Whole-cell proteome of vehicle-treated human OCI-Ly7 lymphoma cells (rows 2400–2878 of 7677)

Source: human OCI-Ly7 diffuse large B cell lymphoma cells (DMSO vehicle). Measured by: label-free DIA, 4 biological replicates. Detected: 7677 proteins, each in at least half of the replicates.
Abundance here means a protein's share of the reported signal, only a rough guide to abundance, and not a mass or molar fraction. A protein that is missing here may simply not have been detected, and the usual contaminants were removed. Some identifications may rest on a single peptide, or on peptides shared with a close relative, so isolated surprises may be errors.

| gene | protein | share (ppm) |
| --- | --- | --- |
| IDH3G | Isocitrate dehydrogenase [NAD] subunit gamma, mitochondrial | 37 |
| GPATCH11 | G patch domain-containing protein 11 | 37 |
| SPRYD4 | SPRY domain-containing protein 4 | 37 |
| STAT2 | Signal transducer and activator of transcription 2 | 37 |
| KDM3B | Lysine-specific demethylase 3B | 37 |
| CUTC | Copper homeostasis protein cutC homolog | 37 |
| LAMTOR1 | Ragulator complex protein LAMTOR1 | 37 |
| EMC7 | Endoplasmic reticulum membrane protein complex subunit 7 | 37 |
| PREP | Prolyl endopeptidase | 37 |
| TRUB1 | Pseudouridylate synthase TRUB1 | 37 |
| KPNA1 | Importin subunit alpha-5 | 37 |
| ZC3H7A | Zinc finger CCCH domain-containing protein 7A | 37 |
| PREPL | Prolyl endopeptidase-like | 37 |
| NOC3L | Nucleolar complex protein 3 homolog | 37 |
| UBE3A | Ubiquitin-protein ligase E3A | 37 |
| REXO4 | RNA exonuclease 4 | 37 |
| THG1L | Probable tRNA(His) guanylyltransferase | 37 |
| MMAB | Corrinoid adenosyltransferase MMAB | 37 |
| ISOC1 | Isochorismatase domain-containing protein 1 | 37 |
| COMMD2 | COMM domain-containing protein 2 | 37 |
| CEP97 | Centrosomal protein of 97 kDa | 37 |
| EMC1 | ER membrane protein complex subunit 1 | 37 |
| STUB1 | E3 ubiquitin-protein ligase CHIP | 37 |
| UTP15 | U3 small nucleolar RNA-associated protein 15 homolog | 37 |
| PCF11 | Pre-mRNA cleavage complex 2 protein Pcf11 | 36 |
| EEF1AKMT4/EEF1AKMT4-ECE2 | EEF1A lysine methyltransferase 4 | 36 |
| SLAMF6 | SLAM family member 6 | 36 |
| FLOT2 | Flotillin-2 | 36 |
| CPPED1 | Serine/threonine-protein phosphatase CPPED1 | 36 |
| PGRMC1 | Membrane-associated progesterone receptor component 1 | 36 |
| RAP1GDS1 | Rap1 GTPase-GDP dissociation stimulator 1 | 36 |
| CNP | 2',3'-cyclic-nucleotide 3'-phosphodiesterase | 36 |
| VARS2 | Valine--tRNA ligase, mitochondrial | 36 |
| WDR74 | WD repeat-containing protein 74 | 36 |
| CFAP298 | Cilia- and flagella-associated protein 298 | 36 |
| POLR1D | DNA-directed RNA polymerases I and III subunit RPAC2 | 36 |
| CAB39L | Calcium-binding protein 39-like | 36 |
| PPM1A/PPM1B | Protein phosphatase 1A | 36 |
| QTRT2 | Queuine tRNA-ribosyltransferase accessory subunit 2 | 36 |
| CDK6 | Cyclin-dependent kinase 6 | 36 |
| IMP4 | U3 small nucleolar ribonucleoprotein protein IMP4 | 36 |
| RAB8B | Ras-related protein Rab-8B | 36 |
| ZNF787 | Zinc finger protein 787 | 36 |
| ABLIM1 | Actin-binding LIM protein 1 | 36 |
| ATP6V1H | V-type proton ATPase subunit H | 36 |
| ECPAS | Proteasome adapter and scaffold protein ECM29 | 36 |
| ARFGAP3 | ADP-ribosylation factor GTPase-activating protein 3 | 36 |
| MED1 | Mediator of RNA polymerase II transcription subunit 1 | 36 |
| SLC26A6 | Solute carrier family 26 member 6 | 36 |
| DGCR8 | Microprocessor complex subunit DGCR8 | 36 |
| REPS1 | RalBP1-associated Eps domain-containing protein 1 | 36 |
| LRCH3 | DISP complex protein LRCH3 | 36 |
| NELFB | Negative elongation factor B | 36 |
| KDM1A | Lysine-specific histone demethylase 1A | 36 |
| LPCAT1 | Lysophosphatidylcholine acyltransferase 1 | 36 |
| NCBP3 | Nuclear cap-binding protein subunit 3 | 36 |
| DR1 | Protein Dr1 | 36 |
| EPN1 | Epsin-1 | 36 |
| CTTN | Src substrate cortactin | 36 |
| POP1 | Ribonucleases P/MRP protein subunit POP1 | 36 |
| MAP4K4/TNIK/MINK1 | Mitogen-activated protein kinase kinase kinase kinase 4 | 36 |
| SSR3 | Translocon-associated protein subunit gamma | 36 |
| AHCTF1 | Protein ELYS | 36 |
| ZNF22 | Zinc finger protein 22 | 36 |
| POGZ | Pogo transposable element with ZNF domain | 36 |
| MRPS27 | Small ribosomal subunit protein mS27 | 36 |
| COX20 | Cytochrome c oxidase assembly protein COX20, mitochondrial | 36 |
| RAD23A | UV excision repair protein RAD23 homolog A | 36 |
| SMYD5 | Protein-lysine N-trimethyltransferase SMYD5 | 35 |
| TIGAR | Fructose-2,6-bisphosphatase TIGAR | 35 |
| NUDT3 | Diphosphoinositol polyphosphate phosphohydrolase 1 | 35 |
| NDUFS8 | NADH dehydrogenase [ubiquinone] iron-sulfur protein 8, mitochondrial | 35 |
| TM9SF2 | Transmembrane 9 superfamily member 2 | 35 |
| ATAD1 | Outer mitochondrial transmembrane helix translocase | 35 |
| MARS2 | Methionine--tRNA ligase, mitochondrial | 35 |
| OSBPL11 | Oxysterol-binding protein-related protein 11 | 35 |
| STAM/STAM2 | Signal transducing adapter molecule 1 | 35 |
| POR | NADPH--cytochrome P450 reductase | 35 |
| PCYT2 | Ethanolamine-phosphate cytidylyltransferase | 35 |
| WTAP | Pre-mRNA-splicing regulator WTAP | 35 |
| ING5 | Inhibitor of growth protein 5 | 35 |
| NIPBL | Nipped-B-like protein | 35 |
| DRG2 | Developmentally-regulated GTP-binding protein 2 | 35 |
| GRN | Progranulin | 35 |
| DNTTIP2 | Deoxynucleotidyltransferase terminal-interacting protein 2 | 35 |
| POLR2D | DNA-directed RNA polymerase II subunit RPB4 | 35 |
| TIPIN | TIMELESS-interacting protein | 35 |
| GABPA | GA-binding protein alpha chain | 35 |
| CHRAC1 | Chromatin accessibility complex protein 1 | 35 |
| POLR1E | DNA-directed RNA polymerase I subunit RPA49 | 35 |
| SCRN1 | Secernin-1 | 35 |
| KIF23 | Kinesin-like protein KIF23 | 35 |
| PRKRA | Interferon-inducible double-stranded RNA-dependent protein kinase activator A | 35 |
| PRCC | Proline-rich protein PRCC | 35 |
| SCAF8 | SR-related and CTD-associated factor 8 | 35 |
| FAM136A | Protein FAM136A | 35 |
| GIGYF2 | GRB10-interacting GYF protein 2 | 35 |
| RPS6KA1/RPS6KA3 | Ribosomal protein S6 kinase alpha-1 | 35 |
| DYNLT1 | Dynein light chain Tctex-type 1 | 35 |
| SEC24D | Protein transport protein Sec24D | 35 |
| MRPS7 | Small ribosomal subunit protein uS7m | 35 |
| PACSIN2 | Protein kinase C and casein kinase substrate in neurons protein 2 | 35 |
| SNAP29 | Synaptosomal-associated protein 29 | 35 |
| PFN3 | Profilin-3 | 35 |
| KRR1 | KRR1 small subunit processome component homolog | 35 |
| RASSF2 | Ras association domain-containing protein 2 | 35 |
| RNF2/RING1 | E3 ubiquitin-protein ligase RING2 | 35 |
| GDI1 | Rab GDP dissociation inhibitor alpha | 35 |
| RPE/RPEL1 | Ribulose-phosphate 3-epimerase | 34 |
| KCNAB2 | Voltage-gated potassium channel subunit beta-2 | 34 |
| POLDIP2 | Polymerase delta-interacting protein 2 | 34 |
| CTPS2 | CTP synthase 2 | 34 |
| UCK2/UCK1 | Uridine-cytidine kinase 2 | 34 |
| UBE2R2/CDC34 | Ubiquitin-conjugating enzyme E2 R2 | 34 |
| PTPN1 | Tyrosine-protein phosphatase non-receptor type 1 | 34 |
| CHID1 | Chitinase domain-containing protein 1 | 34 |
| CD2AP | CD2-associated protein | 34 |
| INTS8 | Integrator complex subunit 8 | 34 |
| NDUFB4 | NADH dehydrogenase [ubiquinone] 1 beta subcomplex subunit 4 | 34 |
| XPOT | Exportin-T | 34 |
| STAT6 | Signal transducer and activator of transcription 6 | 34 |
| NT5C3A | Cytosolic 5'-nucleotidase 3A | 34 |
| COPS7A | COP9 signalosome complex subunit 7a | 34 |
| ATP4A | Potassium-transporting ATPase alpha chain 1 | 34 |
| SMPD4 | Sphingomyelin phosphodiesterase 4 | 34 |
| SEC23A | Protein transport protein Sec23A | 34 |
| PDXP | Chronophin | 34 |
| RDH14 | Retinol dehydrogenase 14 | 34 |
| GTF2E2 | Transcription initiation factor IIE subunit beta | 34 |
| TARS2 | Threonine--tRNA ligase, mitochondrial | 34 |
| DES | Desmin | 34 |
| SH3KBP1 | SH3 domain-containing kinase-binding protein 1 | 34 |
| PSME4 | Proteasome activator complex subunit 4 | 34 |
| BARD1 | BRCA1-associated RING domain protein 1 | 34 |
| MRPS16 | Small ribosomal subunit protein bS16m | 34 |
| APOE | Apolipoprotein E | 34 |
| SETD2 | Histone-lysine N-methyltransferase SETD2 | 34 |
| GOLIM4 | Golgi integral membrane protein 4 | 34 |
| SERINC1 | Serine incorporator 1 | 34 |
| BUD13 | BUD13 homolog | 34 |
| RIOK1 | Serine/threonine-protein kinase RIO1 | 34 |
| MRPS6 | Small ribosomal subunit protein bS6m | 34 |
| YEATS2 | YEATS domain-containing protein 2 | 34 |
| TMED4 | Transmembrane emp24 domain-containing protein 4 | 34 |
| FAM3C | Protein FAM3C | 34 |
| SDF2 | Stromal cell-derived factor 2 | 34 |
| ATP2A1 | Sarcoplasmic/endoplasmic reticulum calcium ATPase 1 | 34 |
| DHX16 | Pre-mRNA-splicing factor ATP-dependent RNA helicase DHX16 | 34 |
| PLD3 | 5'-3' exonuclease PLD3 | 33 |
| STAU2 | Double-stranded RNA-binding protein Staufen homolog 2 | 33 |
| CDC20 | Cell division cycle protein 20 homolog | 33 |
| MME | Neprilysin | 33 |
| ITSN2 | Intersectin-2 | 33 |
| RBM12B | RNA-binding protein 12B | 33 |
| XPO7 | Exportin-7 | 33 |
| TAP1 | Antigen peptide transporter 1 | 33 |
| GNL2 | Nucleolar GTP-binding protein 2 | 33 |
| NRDC | Nardilysin | 33 |
| NIFK | MKI67 FHA domain-interacting nucleolar phosphoprotein | 33 |
| GNAI3 | Guanine nucleotide-binding protein G(i) subunit alpha-3 | 33 |
| COMT | Catechol O-methyltransferase | 33 |
| PRKCI | Protein kinase C iota type | 33 |
| MTFR2 | Mitochondrial fission regulator 2 | 33 |
| UTP4 | U3 small nucleolar RNA-associated protein 4 homolog | 33 |
| VEZT | Vezatin | 33 |
| CWC27 | Spliceosome-associated protein CWC27 homolog | 33 |
| BET1L | BET1-like protein | 33 |
| TMEM126A | Transmembrane protein 126A | 33 |
| SFT2D2 | Vesicle transport protein SFT2B | 33 |
| FRYL | Protein furry homolog-like | 33 |
| HSD17B7 | 3-keto-steroid reductase/17-beta-hydroxysteroid dehydrogenase 7 | 33 |
| NUCB1 | Nucleobindin-1 | 33 |
| PPME1 | Protein phosphatase methylesterase 1 | 33 |
| SKA1 | SKA complex subunit 1 | 33 |
| FXN | Frataxin, mitochondrial | 33 |
| SEM1 | 26S proteasome complex subunit SEM1 | 33 |
| STX5 | Syntaxin-5 | 33 |
| DRAP1 | Dr1-associated corepressor | 33 |
| LLPH | Protein LLP homolog | 33 |
| SORD | Sorbitol dehydrogenase | 33 |
| MT-CO3 | Cytochrome c oxidase subunit 3 | 33 |
| MRPL4 | Large ribosomal subunit protein uL4m | 33 |
| PALS2 | Protein PALS2 | 33 |
| XPO4 | Exportin-4 | 33 |
| FMNL1 | Formin-like protein 1 | 33 |
| COPG2 | Coatomer subunit gamma-2 | 33 |
| NOL10 | Nucleolar protein 10 | 33 |
| MEPCE | 7SK snRNA methylphosphate capping enzyme | 33 |
| SKA2 | Spindle and kinetochore-associated protein 2 | 33 |
| POU2F2 | POU domain, class 2, transcription factor 2 | 32 |
| QTRT1 | Queuine tRNA-ribosyltransferase catalytic subunit 1 | 32 |
| GPX4 | Phospholipid hydroperoxide glutathione peroxidase GPX4 | 32 |
| SIT1 | Signaling threshold-regulating transmembrane adapter 1 | 32 |
| TRABD | TraB domain-containing protein | 32 |
| TBCC | Tubulin-specific chaperone C | 32 |
| UFD1 | Ubiquitin recognition factor in ER-associated degradation protein 1 | 32 |
| UBXN7 | UBX domain-containing protein 7 | 32 |
| AK6 | Adenylate kinase isoenzyme 6 | 32 |
| TUBB6/TUBB2A/TUBB2B | Tubulin beta-6 chain | 32 |
| TTC27 | Tetratricopeptide repeat protein 27 | 32 |
| CNPY4 | Protein canopy homolog 4 | 32 |
| GTSF1 | Gametocyte-specific factor 1 | 32 |
| THOC6 | THO complex subunit 6 | 32 |
| PTBP3 | Polypyrimidine tract-binding protein 3 | 32 |
| RAB30 | Ras-related protein Rab-30 | 32 |
| HDHD2 | Haloacid dehalogenase-like hydrolase domain-containing protein 2 | 32 |
| ADI1 | Acireductone dioxygenase | 32 |
| CCDC22 | Coiled-coil domain-containing protein 22 | 32 |
| CNNM3 | Metal transporter CNNM3 | 32 |
| GEMIN4 | Gem-associated protein 4 | 32 |
| PPP2CB | Serine/threonine-protein phosphatase 2A catalytic subunit beta isoform | 32 |
| CMTR1 | Cap-specific mRNA (nucleoside-2'-O-)-methyltransferase 1 | 32 |
| TNFAIP8 | Tumor necrosis factor alpha-induced protein 8 | 32 |
| COMMD4 | COMM domain-containing protein 4 | 32 |
| MRPS11 | Small ribosomal subunit protein uS11m | 32 |
| ATP6V0D1 | V-type proton ATPase subunit d 1 | 32 |
| GPALPP1 | GPALPP motifs-containing protein 1 | 32 |
| EIF2B3 | Translation initiation factor eIF2B subunit gamma | 32 |
| FAHD2A/FAHD2B | Oxaloacetate tautomerase FAHD2A, mitochondrial | 32 |
| MDN1 | Midasin | 32 |
| RMDN1 | Regulator of microtubule dynamics protein 1 | 32 |
| ALDH6A1 | Methylmalonate-semialdehyde/malonate-semialdehyde dehydrogenase [acylating], mitochondrial | 32 |
| EED | Polycomb protein EED | 32 |
| RER1 | Protein RER1 | 32 |
| EXOSC7 | Exosome complex component RRP42 | 32 |
| GADD45GIP1 | Large ribosomal subunit protein mL64 | 32 |
| CPSF2 | Cleavage and polyadenylation specificity factor subunit 2 | 32 |
| MEMO1 | Protein MEMO1 | 32 |
| MRPL16 | Large ribosomal subunit protein uL16m | 32 |
| HLA-DMB | HLA class II histocompatibility antigen, DM beta chain | 32 |
| ZGPAT | Zinc finger CCCH-type with G patch domain-containing protein | 32 |
| ARL14EP | ARL14 effector protein | 32 |
| TIMM23 | Mitochondrial import inner membrane translocase subunit Tim23 | 32 |
| WDR3 | WD repeat-containing protein 3 | 31 |
| DNAJC10 | DnaJ homolog subfamily C member 10 | 31 |
| MGME1 | Mitochondrial genome maintenance exonuclease 1 | 31 |
| COPS8 | COP9 signalosome complex subunit 8 | 31 |
| MOB2 | MOB kinase activator 2 | 31 |
| SETD7 | Histone-lysine N-methyltransferase SETD7 | 31 |
| BCKDHA | 2-oxoisovalerate dehydrogenase subunit alpha, mitochondrial | 31 |
| FRG1 | Protein FRG1 | 31 |
| RAB5A | Ras-related protein Rab-5A | 31 |
| GEMIN8 | Gem-associated protein 8 | 31 |
| TASOR | Protein TASOR | 31 |
| CXXC1 | CXXC-type zinc finger protein 1 | 31 |
| SEPTIN11 | Septin-11 | 31 |
| LRRC57 | Leucine-rich repeat-containing protein 57 | 31 |
| PTER | N-acetyltaurine hydrolase | 31 |
| SCAF11 | Protein SCAF11 | 31 |
| CHMP7 | Charged multivesicular body protein 7 | 31 |
| TUT1 | Speckle targeted PIP5K1A-regulated poly(A) polymerase | 31 |
| PLEKHF1 | Pleckstrin homology domain-containing family F member 1 | 31 |
| MED20 | Mediator of RNA polymerase II transcription subunit 20 | 31 |
| CCDC43 | Coiled-coil domain-containing protein 43 | 31 |
| THOC1 | THO complex subunit 1 | 31 |
| GTF3C5 | General transcription factor 3C polypeptide 5 | 31 |
| NOL6 | Nucleolar protein 6 | 31 |
| CNOT3 | CCR4-NOT transcription complex subunit 3 | 31 |
| CISD2 | CDGSH iron-sulfur domain-containing protein 2 | 31 |
| RHOT2 | Mitochondrial Rho GTPase 2 | 31 |
| HNRNPCL1/HNRNPCL3/HNRNPCL4 | Heterogeneous nuclear ribonucleoprotein C-like 1 | 31 |
| MRPL18 | Large ribosomal subunit protein uL18m | 31 |
| SYAP1 | Synapse-associated protein 1 | 31 |
| APPL1 | DCC-interacting protein 13-alpha | 31 |
| NOL9 | Polynucleotide 5'-hydroxyl-kinase NOL9 | 31 |
| PPP1R8 | Nuclear inhibitor of protein phosphatase 1 | 31 |
| FXR2 | RNA-binding protein FXR2 | 31 |
| APOL2 | Apolipoprotein L2 | 31 |
| CCNT1 | Cyclin-T1 | 31 |
| TMOD2 | Tropomodulin-2 | 31 |
| DNAAF5 | Dynein axonemal assembly factor 5 | 31 |
| XRCC4 | DNA repair protein XRCC4 | 31 |
| PPWD1 | Peptidylprolyl isomerase domain and WD repeat-containing protein 1 | 31 |
| MTX1 | Metaxin-1 | 31 |
| CFAP20 | Cilia- and flagella-associated protein 20 | 31 |
| PRPF38B | Pre-mRNA-splicing factor 38B | 31 |
| MRPL46 | Large ribosomal subunit protein mL46 | 31 |
| GNL3L | Guanine nucleotide-binding protein-like 3-like protein | 31 |
| SHOC2 | Leucine-rich repeat protein SHOC-2 | 31 |
| PELO | Protein pelota homolog | 31 |
| ARMC1 | Armadillo repeat-containing protein 1 | 31 |
| KIF22 | Kinesin-like protein KIF22 | 31 |
| AGO2/AGO1 | Protein argonaute-2 | 31 |
| WASHC2A/WASHC2C | WASH complex subunit 2A | 31 |
| UQCRH/UQCRHL | Cytochrome b-c1 complex subunit 6, mitochondrial | 31 |
| ETS1 | Protein C-ets-1 | 31 |
| SFSWAP | Splicing factor, suppressor of white-apricot homolog | 31 |
| CTDSPL2 | CTD small phosphatase-like protein 2 | 31 |
| MRPS35 | Small ribosomal subunit protein mS35 | 31 |
| ERAL1 | GTPase Era, mitochondrial | 31 |
| TTC4 | Tetratricopeptide repeat protein 4 | 31 |
| DDX41 | Probable ATP-dependent RNA helicase DDX41 | 31 |
| DGKZ | Diacylglycerol kinase zeta | 30 |
| EVI2B | Protein EVI2B | 30 |
| HGS | Hepatocyte growth factor-regulated tyrosine kinase substrate | 30 |
| NFYC | Nuclear transcription factor Y subunit gamma | 30 |
| RNMT | mRNA cap guanine-N(7) methyltransferase | 30 |
| KIN | DNA/RNA-binding protein KIN17 | 30 |
| IQSEC1/IQSEC3/IQSEC2 | IQ motif and SEC7 domain-containing protein 1 | 30 |
| CCDC12 | Coiled-coil domain-containing protein 12 | 30 |
| PLEKHA2 | Pleckstrin homology domain-containing family A member 2 | 30 |
| POLR1B | DNA-directed RNA polymerase I subunit RPA2 | 30 |
| AAR2 | Protein AAR2 homolog | 30 |
| SNF8 | Vacuolar-sorting protein SNF8 | 30 |
| SLC7A1 | High affinity cationic amino acid transporter 1 | 30 |
| TCF3 | Transcription factor E2-alpha | 30 |
| CCNB2 | G2/mitotic-specific cyclin-B2 | 30 |
| GPN1 | GPN-loop GTPase 1 | 30 |
| CD63 | CD63 antigen | 30 |
| NFYB | Nuclear transcription factor Y subunit beta | 30 |
| MRPS2 | Small ribosomal subunit protein uS2m | 30 |
| LARP4B | La-related protein 4B | 30 |
| RPRD2 | Regulation of nuclear pre-mRNA domain-containing protein 2 | 30 |
| PRKRIP1 | PRKR-interacting protein 1 | 30 |
| ACBD3 | Golgi resident protein GCP60 | 30 |
| STK26 | Serine/threonine-protein kinase 26 | 30 |
| CISD1 | CDGSH iron-sulfur domain-containing protein 1 | 30 |
| ABCB10 | ATP-binding cassette sub-family B member 10, mitochondrial | 30 |
| ZPR1 | Zinc finger protein ZPR1 | 30 |
| C4A/C4B | Complement C4-A | 30 |
| PATZ1/VEZF1/MAZ | POZ-, AT hook-, and zinc finger-containing protein 1 | 30 |
| RABEP2 | Rab GTPase-binding effector protein 2 | 30 |
| OTULIN | Ubiquitin thioesterase otulin | 30 |
| NFKBIE | NF-kappa-B inhibitor epsilon | 30 |
| CLASP2 | CLIP-associating protein 2 | 30 |
| ASCC3 | Activating signal cointegrator 1 complex subunit 3 | 30 |
| EMC8 | ER membrane protein complex subunit 8 | 30 |
| IPO11 | Importin-11 | 30 |
| DDX52 | Probable ATP-dependent RNA helicase DDX52 | 30 |
| ERGIC3 | Endoplasmic reticulum-Golgi intermediate compartment protein 3 | 30 |
| EHMT1 | Histone-lysine N-methyltransferase EHMT1 | 30 |
| PACSIN1 | Protein kinase C and casein kinase substrate in neurons protein 1 | 30 |
| AAMDC | Mth938 domain-containing protein | 30 |
| ECI2 | Enoyl-CoA delta isomerase 2 | 30 |
| PIK3C3 | Phosphatidylinositol 3-kinase catalytic subunit type 3 | 30 |
| MTA1 | Metastasis-associated protein MTA1 | 30 |
| SPEN | Msx2-interacting protein | 30 |
| POLH | DNA polymerase eta | 30 |
| RSF1 | Remodeling and spacing factor 1 | 30 |
| ISCU | Iron-sulfur cluster assembly enzyme ISCU | 30 |
| DCP1A | mRNA-decapping enzyme 1A | 29 |
| TYK2 | Non-receptor tyrosine-protein kinase TYK2 | 29 |
| CRYBG1 | Beta/gamma crystallin domain-containing protein 1 | 29 |
| SLC38A5 | Sodium-coupled neutral amino acid transporter 5 | 29 |
| RP2 | Protein XRP2 | 29 |
| RNASET2 | Ribonuclease T2 | 29 |
| ZNF131 | Zinc finger protein 131 | 29 |
| CUTA | Protein CutA | 29 |
| EIF2AK2 | Interferon-induced, double-stranded RNA-activated protein kinase | 29 |
| HERC2 | E3 ubiquitin-protein ligase HERC2 | 29 |
| DDX49 | Probable ATP-dependent RNA helicase DDX49 | 29 |
| CEP170 | Centrosomal protein of 170 kDa | 29 |
| GPATCH4 | G patch domain-containing protein 4 | 29 |
| EIF2D | Eukaryotic translation initiation factor 2D | 29 |
| EMC2 | ER membrane protein complex subunit 2 | 29 |
| VPS18 | Vacuolar protein sorting-associated protein 18 homolog | 29 |
| ARIH1 | E3 ubiquitin-protein ligase ARIH1 | 29 |
| EFHD2 | EF-hand domain-containing protein D2 | 29 |
| RBBP5 | Retinoblastoma-binding protein 5 | 29 |
| SLC35A1 | CMP-sialic acid transporter | 29 |
| NDC1 | Nucleoporin NDC1 | 29 |
| UBA3 | NEDD8-activating enzyme E1 catalytic subunit | 29 |
| PRIM2 | DNA primase large subunit | 29 |
| ATXN2 | Ataxin-2 | 29 |
| CDC40 | Pre-mRNA-processing factor 17 | 29 |
| CDK9 | Cyclin-dependent kinase 9 | 29 |
| TMEM165 | Putative divalent cation/proton antiporter TMEM165 | 29 |
| DDX54 | ATP-dependent RNA helicase DDX54 | 29 |
| TSPAN3 | Tetraspanin-3 | 29 |
| EIF4E2 | Eukaryotic translation initiation factor 4E type 2 | 29 |
| PFDN5 | Prefoldin subunit 5 | 29 |
| C1orf52 | UPF0690 protein C1orf52 | 29 |
| CNPY3 | Protein canopy homolog 3 | 29 |
| TMEM167A | Protein kish-A | 29 |
| MICOS13 | MICOS complex subunit MIC13 | 29 |
| FASTKD2 | FAST kinase domain-containing protein 2, mitochondrial | 29 |
| PRIM1 | DNA primase small subunit | 29 |
| PSMG3 | Proteasome assembly chaperone 3 | 29 |
| KIF20A | Kinesin-like protein KIF20A | 29 |
| RPS6KA3 | Ribosomal protein S6 kinase alpha-3 | 29 |
| TIMMDC1 | Complex I assembly factor TIMMDC1, mitochondrial | 29 |
| LEMD2 | LEM domain-containing protein 2 | 29 |
| LZIC | Protein LZIC | 29 |
| TRAPPC4 | Trafficking protein particle complex subunit 4 | 29 |
| SYT11 | Synaptotagmin-11 | 29 |
| DNAJC13 | DnaJ homolog subfamily C member 13 | 29 |
| SLC25A10 | Mitochondrial dicarboxylate carrier | 29 |
| WASHC5 | WASH complex subunit 5 | 29 |
| UBR7 | Putative E3 ubiquitin-protein ligase UBR7 | 29 |
| METTL13 | eEF1A lysine and N-terminal methyltransferase | 29 |
| ERG28 | Ergosterol biosynthetic protein 28 homolog | 28 |
| YARS2 | Tyrosine--tRNA ligase, mitochondrial | 28 |
| AP1S1 | AP-1 complex subunit sigma-1A | 28 |
| MFAP3/MFAP3L | Microfibril-associated glycoprotein 3 | 28 |
| ARFGEF2 | Brefeldin A-inhibited guanine nucleotide-exchange protein 2 | 28 |
| MON2 | Protein MON2 homolog | 28 |
| H2BC14 | Histone H2B type 1-M | 28 |
| CD9 | CD9 antigen | 28 |
| IFI35 | Interferon-induced 35 kDa protein | 28 |
| GMDS | GDP-mannose 4,6 dehydratase | 28 |
| RNF123 | E3 ubiquitin-protein ligase RNF123 | 28 |
| GSK3A | Glycogen synthase kinase-3 alpha | 28 |
| CLP1 | Polyribonucleotide 5'-hydroxyl-kinase Clp1 | 28 |
| TXLNG | Gamma-taxilin | 28 |
| CPOX | Oxygen-dependent coproporphyrinogen-III oxidase, mitochondrial | 28 |
| ABHD14B | Putative protein-lysine deacylase ABHD14B | 28 |
| GPCPD1 | Glycerophosphocholine phosphodiesterase GPCPD1 | 28 |
| NGDN | Neuroguidin | 28 |
| MORF4L2 | Mortality factor 4-like protein 2 | 28 |
| BCL2L1 | Bcl-2-like protein 1 | 28 |
| ADPGK | ADP-dependent glucokinase | 28 |
| MRPS21 | Small ribosomal subunit protein bS21m | 28 |
| DCTN4 | Dynactin subunit 4 | 28 |
| BMS1 | Ribosome biogenesis protein BMS1 homolog | 28 |
| BLM | RecQ-like DNA helicase BLM | 28 |
| CERS2 | Ceramide synthase 2 | 28 |
| GCDH | Glutaryl-CoA dehydrogenase, mitochondrial | 28 |
| NR2C2AP | Nuclear receptor 2C2-associated protein | 28 |
| TMEM41A | Transmembrane protein 41A | 28 |
| MIDEAS | Mitotic deacetylase-associated SANT domain protein | 28 |
| CRYZL1 | Quinone oxidoreductase-like protein 1 | 28 |
| SAP30BP | SAP30-binding protein | 28 |
| MACROH2A1/MACROH2A2 | Core histone macro-H2A.1 | 28 |
| TP53BP1 | TP53-binding protein 1 | 28 |
| MGA | MAX gene-associated protein | 28 |
| PPP1R14B | Protein phosphatase 1 regulatory subunit 14B | 28 |
| QKI | KH domain-containing RNA-binding protein QKI | 28 |
| DOK3 | Docking protein 3 | 28 |
| CHD3 | Chromodomain-helicase-DNA-binding protein 3 | 28 |
| NDUFAB1 | Acyl carrier protein, mitochondrial | 28 |
| CDCA7 | Cell division cycle-associated protein 7 | 28 |
| SEC23IP | SEC23-interacting protein | 28 |
| NIF3L1 | NIF3-like protein 1 | 28 |
| C1GALT1 | Glycoprotein-N-acetylgalactosamine 3-beta-galactosyltransferase 1 | 28 |
| ANAPC10 | Anaphase-promoting complex subunit 10 | 28 |
| NCAPD3 | Condensin-2 complex subunit D3 | 28 |
| POLD3 | DNA polymerase delta subunit 3 | 28 |
| DCTN3 | Dynactin subunit 3 | 28 |
| PAK1IP1 | p21-activated protein kinase-interacting protein 1 | 28 |
| RAB3D/RAP1A/RAP1B | Ras-related protein Rab-3D | 28 |
| SSU72 | RNA polymerase II subunit A C-terminal domain phosphatase SSU72 | 28 |
| BUD23 | 18S rRNA (guanine-N(7))-methyltransferase | 27 |
| PCM1 | Pericentriolar material 1 protein | 27 |
| POLR3B | DNA-directed RNA polymerase III subunit RPC2 | 27 |
| YME1L1 | ATP-dependent zinc metalloprotease YME1L1 | 27 |
| NAA25 | N-alpha-acetyltransferase 25, NatB auxiliary subunit | 27 |
| NOM1 | Nucleolar MIF4G domain-containing protein 1 | 27 |
| MSTO1 | Protein misato homolog 1 | 27 |
| NAXE | NAD(P)H-hydrate epimerase | 27 |
| PRMT3 | Protein arginine N-methyltransferase 3 | 27 |
| LRRC40 | Leucine-rich repeat-containing protein 40 | 27 |
| GTF2A2 | Transcription initiation factor IIA subunit 2 | 27 |
| ATP1B1 | Sodium/potassium-transporting ATPase subunit beta-1 | 27 |
| PREB | Guanine nucleotide-exchange factor SEC12 | 27 |
| CAMK2D | Calcium/calmodulin-dependent protein kinase type II subunit delta | 27 |
| DDX10 | Probable ATP-dependent RNA helicase DDX10 | 27 |
| NECAP2 | Adaptin ear-binding coat-associated protein 2 | 27 |
| TMEM43 | Transmembrane protein 43 | 27 |
| SLC25A33 | Solute carrier family 25 member 33 | 27 |
| KNSTRN | Small kinetochore-associated protein | 27 |
| SCRIB | Protein scribble homolog | 27 |
| NCK1 | SH2/SH3 adapter protein NCK1 | 27 |
| WAC | WW domain-containing adapter protein with coiled-coil | 27 |
| ZWILCH | Protein zwilch homolog | 27 |
| ZNF638 | Zinc finger protein 638 | 27 |
| TCF4 | Transcription factor 4 | 27 |
| MTERF3 | Transcription termination factor 3, mitochondrial | 27 |
| RTN4IP1 | NAD(P)H oxidoreductase RTN4IP1, mitochondrial | 27 |
| ZNF8 | Zinc finger protein 8 | 27 |
| F11R | Junctional adhesion molecule A | 27 |
| KTI12 | Protein KTI12 homolog | 27 |
| USP34 | Ubiquitin carboxyl-terminal hydrolase 34 | 27 |
| FMR1 | Fragile X messenger ribonucleoprotein 1 | 27 |
| CMAS | N-acylneuraminate cytidylyltransferase | 27 |
| GOLGA2 | Golgin subfamily A member 2 | 27 |
| RNF181 | E3 ubiquitin-protein ligase RNF181 | 27 |
| PTP4A2 | Protein tyrosine phosphatase type IVA 2 | 27 |
| MICAL3 | [F-actin]-monooxygenase MICAL3 | 27 |
| HMBS | Porphobilinogen deaminase | 27 |